## Gallus gallus Uncharacterized protein (DMBT1L)

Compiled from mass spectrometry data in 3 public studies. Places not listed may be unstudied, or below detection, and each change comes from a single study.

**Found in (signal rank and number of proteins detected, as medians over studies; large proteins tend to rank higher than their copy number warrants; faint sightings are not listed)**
  egg yolk  rank 45 of 110 (1 study)
  midbrain  rank 2200 of 5800 (1 study)

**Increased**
  blood plasma of broiler chickens; severe necrotic enteritis vs control: 3.2x (n=9)